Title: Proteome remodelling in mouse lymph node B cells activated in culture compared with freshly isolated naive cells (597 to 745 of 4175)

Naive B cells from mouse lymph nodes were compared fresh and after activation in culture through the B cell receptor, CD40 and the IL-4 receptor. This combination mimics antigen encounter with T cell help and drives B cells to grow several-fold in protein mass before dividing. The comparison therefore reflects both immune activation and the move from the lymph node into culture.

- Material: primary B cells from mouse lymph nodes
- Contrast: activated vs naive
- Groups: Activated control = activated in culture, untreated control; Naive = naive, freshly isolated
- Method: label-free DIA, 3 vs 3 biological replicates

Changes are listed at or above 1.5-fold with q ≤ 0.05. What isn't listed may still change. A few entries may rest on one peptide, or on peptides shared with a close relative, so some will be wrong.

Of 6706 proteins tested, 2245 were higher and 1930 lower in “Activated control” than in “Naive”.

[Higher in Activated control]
{"gene": "Tmem128", "protein name": "Transmembrane protein 128", "fold": "7.1x", "consistent replicates": "3/3", "q": 0.0001}
{"gene": "Mtatp8", "protein name": "ATP synthase F(0) complex subunit 8", "fold": "7.1x", "consistent replicates": "3/3", "q": 0.0001}
{"gene": "Herpud1", "protein name": "Homocysteine-responsive endoplasmic reticulum-resident ubiquitin-like domain member 1 protein", "fold": "7.1x", "consistent replicates": "3/3", "q": 0.001}
{"gene": "Tmed3", "protein name": "Transmembrane emp24 domain-containing protein 3", "fold": "7x", "consistent replicates": "3/3", "q": 0.002}
{"gene": "Rpl4", "protein name": "Large ribosomal subunit protein uL4", "fold": "7x", "consistent replicates": "3/3", "q": "5e-07"}
{"gene": "Gemin6", "protein name": "Gem-associated protein 6", "fold": "7x", "consistent replicates": "3/3", "q": "4e-06"}
{"gene": "Dut", "protein name": "Deoxyuridine 5'-triphosphate nucleotidohydrolase", "fold": "7x", "consistent replicates": "3/3", "q": "3e-06"}
{"gene": "R3hdm1", "protein name": "B9R3hdm1 protein", "fold": "7x", "consistent replicates": "3/3", "q": "6e-05"}
{"gene": "Fbxo11", "protein name": "F-box only protein 11", "fold": "7x", "consistent replicates": "3/3", "q": 0.0001}
{"gene": "Rpl13a", "protein name": "Large ribosomal subunit protein uL13", "fold": "6.9x", "consistent replicates": "3/3", "q": "3e-06"}
{"gene": "Psme3", "protein name": "Proteasome activator complex subunit 3", "fold": "6.9x", "consistent replicates": "3/3", "q": "5e-07"}
{"gene": "Dus1l", "protein name": "tRNA-dihydrouridine(16/17) synthase [NAD(P)(+)]-like", "fold": "6.9x", "consistent replicates": "3/3", "q": "1e-05"}
{"gene": "Ctnna1", "protein name": "Catenin alpha-1", "fold": "6.9x", "consistent replicates": "3/3", "q": 0.0007}
{"gene": "Slc25a17", "protein name": "Peroxisomal membrane protein PMP34", "fold": "6.9x", "consistent replicates": "3/3", "q": "3e-06"}
{"gene": "Minpp1", "protein name": "Multiple inositol polyphosphate phosphatase 1", "fold": "6.8x", "consistent replicates": "3/3", "q": "6e-05"}
{"gene": "Nab2", "protein name": "NGFI-A-binding protein 2", "fold": "6.8x", "consistent replicates": "3/3", "q": "1e-06"}
{"gene": "Psap", "protein name": "Prosaposin", "fold": "6.8x", "consistent replicates": "3/3", "q": "2e-05"}
{"gene": "Srm", "protein name": "Spermidine synthase", "fold": "6.8x", "consistent replicates": "3/3", "q": "8e-07"}
{"gene": "Polr2l", "protein name": "DNA-directed RNA polymerases I, II, and III subunit RPABC5", "fold": "6.7x", "consistent replicates": "3/3", "q": "2e-06"}
{"gene": "Dda1", "protein name": "DET1- and DDB1-associated protein 1", "fold": "6.7x", "consistent replicates": "3/3", "q": 0.02}
{"gene": "Noc4l", "protein name": "Nucleolar complex protein 4 homolog", "fold": "6.7x", "consistent replicates": "3/3", "q": "2e-06"}
{"gene": "Cdk5rap1", "protein name": "Mitochondrial tRNA methylthiotransferase CDK5RAP1", "fold": "6.7x", "consistent replicates": "3/3", "q": "7e-05"}
{"gene": "Pcgf6", "protein name": "Polycomb group RING finger protein 6", "fold": "6.6x", "consistent replicates": "3/3", "q": 0.002}
{"gene": "Focad", "protein name": "Focadhesin", "fold": "6.6x", "consistent replicates": "3/3", "q": 0.0002}
{"gene": "Ecm1", "protein name": "Extracellular matrix protein 1", "fold": "6.6x", "consistent replicates": "3/3", "q": 0.0001}
{"gene": "Ddx54", "protein name": "ATP-dependent RNA helicase DDX54", "fold": "6.5x", "consistent replicates": "3/3", "q": "3e-06"}
{"gene": "Abcc1", "protein name": "Multidrug resistance-associated protein 1", "fold": "6.5x", "consistent replicates": "3/3", "q": 0.0005}
{"gene": "Katna1", "protein name": "Katanin p60 ATPase-containing subunit A1", "fold": "6.5x", "consistent replicates": "3/3", "q": 0.0005}
{"gene": "Far1", "protein name": "Fatty acyl-CoA reductase 1", "fold": "6.5x", "consistent replicates": "3/3", "q": "6e-06"}
{"gene": "Txlna", "protein name": "Alpha-taxilin", "fold": "6.5x", "consistent replicates": "3/3", "q": "2e-06"}
{"gene": "Gcsh", "protein name": "Glycine cleavage system H protein, mitochondrial", "fold": "6.4x", "consistent replicates": "3/3", "q": "2e-05"}
{"gene": "Fundc2", "protein name": "FUN14 domain-containing protein 2", "fold": "6.4x", "consistent replicates": "3/3", "q": "9e-07"}
{"gene": "Atp5f1d", "protein name": "ATP synthase F(1) complex subunit delta, mitochondrial", "fold": "6.4x", "consistent replicates": "3/3", "q": "1e-06"}
{"gene": "Ttc27", "protein name": "Tetratricopeptide repeat protein 27", "fold": "6.4x", "consistent replicates": "3/3", "q": "7e-07"}
{"gene": "Prmt3", "protein name": "Protein arginine N-methyltransferase 3", "fold": "6.4x", "consistent replicates": "3/3", "q": "5e-06"}
{"gene": "Cox16", "protein name": "Cytochrome c oxidase assembly protein COX16 homolog, mitochondrial", "fold": "6.3x", "consistent replicates": "3/3", "q": "1e-05"}
{"gene": "Gabarapl2", "protein name": "Gamma-aminobutyric acid receptor-associated protein-like 2", "fold": "6.3x", "consistent replicates": "3/3", "q": "1e-06"}

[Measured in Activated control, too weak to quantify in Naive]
{"symbol": "Cuta", "description": "Protein CutA", "replicates detected": "3/3"}
{"symbol": "Fam83g", "description": "Protein FAM83G", "replicates detected": "3/3"}
{"symbol": "Armcx3", "description": "Armadillo repeat-containing X-linked protein 3", "replicates detected": "3/3"}
{"symbol": "Rcan1", "description": "Calcipressin-1", "replicates detected": "3/3"}
{"symbol": "Cenatac", "description": "Centrosomal AT-AC splicing factor", "replicates detected": "3/3"}
{"symbol": "Slc25a33", "description": "Solute carrier family 25 member 33", "replicates detected": "3/3"}
{"symbol": "Lad1", "description": "Ladinin-1", "replicates detected": "3/3"}
{"symbol": "Sarg", "description": "Specifically androgen-regulated gene protein", "replicates detected": "3/3"}
{"symbol": "Dpcd", "description": "Protein DPCD", "replicates detected": "3/3"}
{"symbol": "Aurkb", "description": "Aurora kinase B", "replicates detected": "3/3"}
{"symbol": "Usp42", "description": "Ubiquitin carboxyl-terminal hydrolase 42", "replicates detected": "3/3"}
{"symbol": "Camsap1", "description": "Calmodulin-regulated spectrin-associated protein 1", "replicates detected": "3/3"}
{"symbol": "Spdl1", "description": "Protein Spindly", "replicates detected": "3/3"}
{"symbol": "Dtl", "description": "Denticleless protein homolog", "replicates detected": "3/3"}
{"symbol": "Gid4", "description": "Glucose-induced degradation protein 4 homolog", "replicates detected": "3/3"}
{"symbol": "Hbb-y", "description": "Hemoglobin subunit epsilon-Y2", "replicates detected": "3/3"}
{"symbol": "DSCC1", "description": "Sister chromatid cohesion protein DCC1", "replicates detected": "3/3"}
{"symbol": "Cd9", "description": "CD9 antigen", "replicates detected": "3/3"}
{"symbol": "Ext2", "description": "Exostosin-2", "replicates detected": "3/3"}
{"symbol": "Traf6", "description": "TNF receptor-associated factor 6", "replicates detected": "3/3"}
{"symbol": "Prepl", "description": "Prolyl endopeptidase-like", "replicates detected": "3/3"}
{"symbol": "Rassf1", "description": "Ras association domain-containing protein 1", "replicates detected": "3/3"}
{"symbol": "Slc19a1", "description": "Reduced folate transporter", "replicates detected": "3/3"}
{"symbol": "Cdc6", "description": "Cell division control protein 6 homolog", "replicates detected": "3/3"}
{"symbol": "Bcl2a1", "description": "Bcl-2-related protein A1", "replicates detected": "3/3"}
{"symbol": "Tacc3", "description": "Transforming acidic coiled-coil-containing protein 3", "replicates detected": "3/3"}
{"symbol": "Tjp2", "description": "Tight junction protein 2", "replicates detected": "3/3"}
{"symbol": "Alas1", "description": "5-aminolevulinate synthase, non-specific, mitochondrial", "replicates detected": "3/3"}
{"symbol": "Hmox1", "description": "Heme oxygenase 1", "replicates detected": "3/3"}
{"symbol": "Gins1", "description": "DNA replication complex GINS protein PSF1", "replicates detected": "3/3"}
{"symbol": "Tob2", "description": "Protein Tob2", "replicates detected": "3/3"}
{"symbol": "Mllt10", "description": "Protein AF-10", "replicates detected": "3/3"}
{"symbol": "Maoa", "description": "Amine oxidase [flavin-containing] A", "replicates detected": "3/3"}
{"symbol": "Firrm", "description": "FIGNL1-interacting regulator of recombination and mitosis", "replicates detected": "3/3"}
{"symbol": "Nqo1", "description": "NAD(P)H dehydrogenase [quinone] 1", "replicates detected": "3/3"}
{"symbol": "Poglut2", "description": "Protein O-glucosyltransferase 2", "replicates detected": "3/3"}
{"symbol": "Hivep1", "description": "Zinc finger protein 40", "replicates detected": "3/3"}
{"symbol": "Pvr", "description": "Q8Ig-like domain-containing protein", "replicates detected": "3/3"}

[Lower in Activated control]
{"gene": "Naga", "description": "Alpha-N-acetylgalactosaminidase", "fold": "5.9x", "consistent replicates": "3/3", "q": "8e-06"}
{"gene": "Calhm6", "description": "Calcium homeostasis modulator protein 6", "fold": "5.9x", "consistent replicates": "3/3", "q": "7e-05"}
{"gene": "Gramd2b", "description": "GRAM domain-containing protein 2B", "fold": "5.9x", "consistent replicates": "2/2", "q": 0.009}
{"gene": "Dennd3", "description": "DENN domain-containing protein 3", "fold": "5.9x", "consistent replicates": "3/3", "q": "2e-06"}
{"gene": "Pphln1", "description": "Periphilin-1", "fold": "5.9x", "consistent replicates": "3/3", "q": "2e-05"}
{"gene": "Tmt1a", "description": "A0A2R8Methyltransferase like 7A1", "fold": "5.9x", "consistent replicates": "2/2", "q": "6e-05"}
{"gene": "Sh3bp5", "description": "SH3 domain-binding protein 5", "fold": "5.8x", "consistent replicates": "3/3", "q": 0.005}
{"gene": "Acss2", "description": "Acetyl-coenzyme A synthetase, cytoplasmic", "fold": "5.8x", "consistent replicates": "3/3", "q": 0.0001}
{"gene": "Poc1b", "description": "POC1 centriolar protein homolog B", "fold": "5.8x", "consistent replicates": "3/3", "q": "4e-06"}
{"gene": "Agap2", "description": "Arf-GAP with GTPase, ANK repeat and PH domain-containing protein 2", "fold": "5.8x", "consistent replicates": "3/3", "q": "1e-05"}
{"gene": "Tbc1d10c", "description": "Carabin", "fold": "5.8x", "consistent replicates": "3/3", "q": "4e-06"}
{"gene": "Ampd3", "description": "AMP deaminase 3", "fold": "5.7x", "consistent replicates": "2/2", "q": "2e-05"}
{"gene": "Nin", "description": "Ninein", "fold": "5.7x", "consistent replicates": "3/3", "q": 0.001}
{"gene": "Mapk11", "description": "Mitogen-activated protein kinase 11", "fold": "5.7x", "consistent replicates": "3/3", "q": 0.0002}
{"gene": "Lipe", "description": "Hormone-sensitive lipase", "fold": "5.7x", "consistent replicates": "3/3", "q": "2e-05"}
{"gene": "Fcmr", "description": "Immunoglobulin mu Fc receptor", "fold": "5.7x", "consistent replicates": "3/3", "q": "2e-06"}
{"gene": "Aplf", "description": "Aprataxin and PNK-like factor", "fold": "5.7x", "consistent replicates": "3/3", "q": "4e-05"}
{"gene": "Hgs", "description": "Hepatocyte growth factor-regulated tyrosine kinase substrate", "fold": "5.6x", "consistent replicates": "3/3", "q": "1e-05"}
{"gene": "Smarca2", "description": "SWI/SNF-related matrix-associated actin-dependent regulator of chromatin subfamily A member 2", "fold": "5.6x", "consistent replicates": "3/3", "q": "5e-06"}
{"gene": "Bank1", "description": "B-cell scaffold protein with ankyrin repeats", "fold": "5.6x", "consistent replicates": "3/3", "q": "1e-06"}
{"gene": "Ighv1-69", "description": "A0A075B5Immunoglobulin heavy variable 1-69", "fold": "5.6x", "consistent replicates": "3/3", "q": 0.0007}
{"gene": "Cisd3", "description": "CDGSH iron-sulfur domain-containing protein 3, mitochondrial", "fold": "5.5x", "consistent replicates": "3/3", "q": "8e-06"}
{"gene": "Tbpl1", "description": "TATA box-binding protein-like 1", "fold": "5.5x", "consistent replicates": "3/3", "q": "1e-05"}
{"gene": "Ighv2-5", "description": "A0A075B5Immunoglobulin heavy variable 2-5", "fold": "5.5x", "consistent replicates": "3/3", "q": "5e-05"}
{"gene": "Aldh3b1", "description": "Aldehyde dehydrogenase family 3 member B1", "fold": "5.5x", "consistent replicates": "2/2", "q": "5e-05"}
{"gene": "Znf706", "description": "Zinc finger protein 706", "fold": "5.5x", "consistent replicates": "3/3", "q": "3e-06"}
{"gene": "Ctsd", "description": "Cathepsin D", "fold": "5.4x", "consistent replicates": "3/3", "q": 0.02}
{"gene": "Rps6ka5", "description": "Ribosomal protein S6 kinase alpha-5", "fold": "5.4x", "consistent replicates": "3/3", "q": "8e-07"}
{"gene": "Adcy7", "description": "Adenylate cyclase type 7", "fold": "5.4x", "consistent replicates": "3/3", "q": 0.001}
{"gene": "Pld4", "description": "5'-3' exonuclease PLD4", "fold": "5.4x", "consistent replicates": "3/3", "q": "2e-06"}
{"gene": "Fahd2a", "description": "Oxaloacetate tautomerase Fahd2a, mitochondrial", "fold": "5.4x", "consistent replicates": "3/3", "q": "6e-05"}
{"gene": "Smad4", "description": "Mothers against decapentaplegic homolog 4", "fold": "5.3x", "consistent replicates": "3/3", "q": 0.0001}
{"gene": "Itpr3", "description": "Inositol 1,4,5-trisphosphate-gated calcium channel ITPR3", "fold": "5.3x", "consistent replicates": "3/3", "q": "8e-07"}
{"gene": "Mfge8", "description": "Lactadherin", "fold": "5.3x", "consistent replicates": "3/3", "q": 0.007}
{"gene": "Abhd17b", "description": "Alpha/beta hydrolase domain-containing protein 17B", "fold": "5.3x", "consistent replicates": "3/3", "q": 0.002}
{"gene": "Sema4d", "description": "Semaphorin-4D", "fold": "5.3x", "consistent replicates": "3/3", "q": "2e-06"}
{"gene": "Ssh2", "description": "Protein phosphatase Slingshot homolog 2", "fold": "5.3x", "consistent replicates": "3/3", "q": 0.0005}

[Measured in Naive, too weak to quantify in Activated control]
{"symbol": "Sidt1", "protein": "SID1 transmembrane family member 1", "replicates detected": "3/3"}
{"symbol": "Tchp", "protein": "Trichoplein keratin filament-binding protein", "replicates detected": "3/3"}
{"symbol": "Spata6", "protein": "Spermatogenesis-associated protein 6", "replicates detected": "3/3"}
{"symbol": "Gstm4", "protein": "Glutathione S-transferase Mu 4", "replicates detected": "3/3"}
{"symbol": "Kiaa0753", "protein": "Protein moonraker", "replicates detected": "3/3"}
{"symbol": "Csgalnact2", "protein": "Chondroitin sulfate N-acetylgalactosaminyltransferase 2", "replicates detected": "3/3"}
{"symbol": "Dmac1", "protein": "Distal membrane-arm assembly complex protein 1", "replicates detected": "3/3"}
{"symbol": "Mapk8ip3", "protein": "C-Jun-amino-terminal kinase-interacting protein 3", "replicates detected": "3/3"}
{"symbol": "Pak3", "protein": "Serine/threonine-protein kinase PAK 3", "replicates detected": "3/3"}
{"symbol": "S1pr4", "protein": "Sphingosine 1-phosphate receptor 4", "replicates detected": "3/3"}
{"symbol": "Nlrx1", "protein": "NLR family member X1", "replicates detected": "3/3"}
{"symbol": "Zfp26", "protein": "Zinc finger protein 26", "replicates detected": "3/3"}
{"symbol": "Slc37a4", "protein": "A0A1L1Solute carrier family 37 (glucose-6-phosphate transporter), member 4", "replicates detected": "3/3"}
{"symbol": "Rnf146", "protein": "E3 ubiquitin-protein ligase RNF146", "replicates detected": "3/3"}
{"symbol": "Ikzf5", "protein": "Zinc finger protein Pegasus", "replicates detected": "3/3"}
{"symbol": "Lysmd1", "protein": "LysM and putative peptidoglycan-binding domain-containing protein 1", "replicates detected": "3/3"}
{"symbol": "Fga", "protein": "Fibrinogen alpha chain", "replicates detected": "3/3"}
{"symbol": "Mob3c", "protein": "MOB kinase activator 3C", "replicates detected": "3/3"}
{"symbol": "Abca1", "protein": "Phospholipid-transporting ATPase ABCA1", "replicates detected": "3/3"}
{"symbol": "Ormdl3", "protein": "ORM1-like protein 3", "replicates detected": "3/3"}
{"symbol": "Otulinl", "protein": "Inactive ubiquitin thioesterase OTULINL", "replicates detected": "3/3"}
{"symbol": "Tmem94", "protein": "Transmembrane protein 94", "replicates detected": "3/3"}
{"symbol": "Ndufaf8", "protein": "NADH dehydrogenase [ubiquinone] 1 alpha subcomplex assembly factor 8", "replicates detected": "3/3"}
{"symbol": "Zkscan8", "protein": "A0A286Zinc finger with KRAB and SCAN domains 8", "replicates detected": "3/3"}
{"symbol": "N4bp2l1", "protein": "NEDD4-binding protein 2-like 1", "replicates detected": "3/3"}
{"symbol": "Eml6", "protein": "Echinoderm microtubule-associated protein-like 6", "replicates detected": "3/3"}
{"symbol": "Adrb2", "protein": "Beta-2 adrenergic receptor", "replicates detected": "3/3"}
{"symbol": "Slc25a42", "protein": "Mitochondrial coenzyme A transporter SLC25A42", "replicates detected": "3/3"}
{"symbol": "S100a10", "protein": "Protein S100-A10", "replicates detected": "3/3"}
{"symbol": "Fabp4", "protein": "Fatty acid-binding protein, adipocyte", "replicates detected": "3/3"}
{"symbol": "C9orf72", "protein": "Guanine nucleotide exchange factor C9orf72 homolog", "replicates detected": "3/3"}
{"symbol": "E4f1", "protein": "Transcription factor E4F1", "replicates detected": "3/3"}
{"symbol": "Mutyh", "protein": "Adenine DNA glycosylase", "replicates detected": "3/3"}
{"symbol": "Slfn1", "protein": "Schlafen family member 1", "replicates detected": "3/3"}
{"symbol": "C8b", "protein": "Complement component C8 beta chain", "replicates detected": "3/3"}
{"symbol": "Atp1a4", "protein": "Sodium/potassium-transporting ATPase subunit alpha-4", "replicates detected": "3/3"}
{"symbol": "B4galt7", "protein": "Beta-1,4-galactosyltransferase 7", "replicates detected": "3/3"}